# Rattus norvegicus Igf2r (Insulin-like growth factor 2 receptor)

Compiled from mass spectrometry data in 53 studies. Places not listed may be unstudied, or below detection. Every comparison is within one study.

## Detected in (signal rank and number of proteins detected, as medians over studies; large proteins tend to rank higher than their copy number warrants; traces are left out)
primitive heart tube — no. 20 of 7100 (1 study)
cardiomyocyte-neuron co-culture — no. 70 of 2500 (1 study)
R28 cells — no. 130 of 4200 (1 study)
heart primordium — no. 190 of 7200 (1 study)
cardiomyocytes — no. 260 of 4000 (3 studies, 77 to 440)
cardiac fibroblasts — no. 310 of 2800 (1 study)
astrocytes — no. 380 of 3700 (1 study)
biotube graft — no. 260 of 1600 (1 study)
RCS cells — no. 430 of 3400 (1 study)
Sertoli cells — no. 570 of 4400 (1 study)
left atrium — no. 670 of 5600 (1 study)
right atrium — no. 700 of 5700 (1 study)
atrial cardiomyocytes — no. 740 of 4400 (1 study)
neurointermediate lobe of pituitary — no. 990 of 7400 (2 studies, 640 to 1300)
ovary — no. 710 of 2400 (1 study)
right ventricle — no. 1100 of 5300 (1 study)
left ventricle — no. 1100 of 5400 (1 study)
bone marrow mesenchymal stromal cells — no. 1400 of 7300 (1 study)
NR8383 cells — no. 1400 of 6000 (1 study)
prostate — no. 1300 of 3900 (1 study)
bronchoalveolar lavage fluid — no. 710 of 1100 (1 study)
lung — no. 2000 of 7600 (2 studies, 1600 to 2300)
spermatocytes — no. 1600 of 4300 (1 study)
frontal cortex — no. 2000 of 6700 (1 study)
spinal cord — no. 2000 of 6700 (2 studies, 830 to 3200)
INS-1E cells — no. 2500 of 10000 (1 study)
heart left ventricle — no. 1500 of 3400 (3 studies, 680 to 1800)
urine — no. 1200 of 1900 (1 study)
kidney — no. 2300 of 7300 (3 studies, 1200 to 2700)
liver — no. 1900 of 4600 (3 studies, 1500 to 3000)
submandibular gland — no. 1900 of 4700 (1 study)
cortical neurons — no. 1900 of 4700 (1 study)
heart — no. 2000 of 4600 (5 studies, 640 to 2500)
hippocampus — no. 2800 of 8000 (3 studies, 2300 to 4900)
glomerulus — no. 2500 of 6200 (1 study)
kidney tubules — no. 2800 of 5900 (1 study)
skeletal muscle — no. 2200 of 3400 (1 study)
nucleus accumbens — no. 2900 of 5900 (2 studies, 2600 to 3200)
cultured neuronal cells — no. 3100 of 6300 (1 study)
testis — no. 3200 of 5600 (1 study)
INS-1 cells — no. 3200 of 5000 (1 study)

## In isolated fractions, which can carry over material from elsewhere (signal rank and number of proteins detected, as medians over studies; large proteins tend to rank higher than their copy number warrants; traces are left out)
L6 myoblasts, membranes — no. 1 of 6200 (1 study)
cardiomyocytes, membranes and myofilaments — no. 33 of 1500 (1 study)
right ventricle, mitochondria — no. 240 of 2500 (1 study)
INS-1E cells, membranes — no. 1600 of 9300 (1 study)
liver, microsomes — no. 1300 of 5400 (1 study)
frontal cortex, synaptosomes — no. 1600 of 6700 (1 study)
INS-1E cells, nucleus — no. 2000 of 9300 (1 study)

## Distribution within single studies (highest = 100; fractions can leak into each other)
fractions of INS-1E cells: membranes 100, nucleus 75, whole 54, cytoplasm 10

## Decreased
thapsigargin 200 nM (16 h) vs untreated — rat INS-1E insulinoma cells — 1.6x (n=2)
thapsigargin 200 nM (24 h) vs untreated — rat INS-1E insulinoma cells — 2.1x (n=2)
3 days of differentiation vs undifferentiated myoblasts — membrane-enriched fraction of rat L6 myoblast cell line differentiated into myotubes — 1.8x (n=3)
7-day myotubes vs undifferentiated myoblasts — membrane-enriched fraction of rat L6 myoblast cell line differentiated into myotubes — 3x (n=3)

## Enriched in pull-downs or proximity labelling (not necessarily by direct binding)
UV crosslinking vs no UV, after pacSph labelling — streptavidin pull-downs of pacSph-labelled sphingolipid-protein complexes from Sgpl1-knockout rat Ins1E cells — 4.9x (n=4, technical repeats)

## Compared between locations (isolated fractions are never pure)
cytoplasm vs total lysate — Rattus norvegicus INS-1E cells — 6.9x lower (n=3)
left atrium vs left ventricle — heart tissue of rats — 1.9x higher (n=3)
right atrium vs right ventricle — heart tissue of rats — 1.7x higher (n=3)
testis vs kidney — Rattus norvegicus — 1.7x lower (n=4)

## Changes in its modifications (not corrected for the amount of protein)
S2469 phosphorylation (G3V824): aripiprazole vs untreated — differentiated rat L6 myotubes — 2.9x lower (n=4)
S2469 phosphorylation (G3V824): hyperosmotic stress vs untreated — differentiated rat L6 myotubes — 2.7x lower (n=3)
S2474 phosphorylation (G3V824): DNP vs untreated — differentiated rat L6 myotubes — 2.6x lower (n=4)
S2474 phosphorylation (G3V824): aripiprazole vs untreated — differentiated rat L6 myotubes — 2.2x lower (n=4)
S2474 phosphorylation (G3V824): hyperosmotic stress vs untreated — differentiated rat L6 myotubes — 2.6x lower (n=3)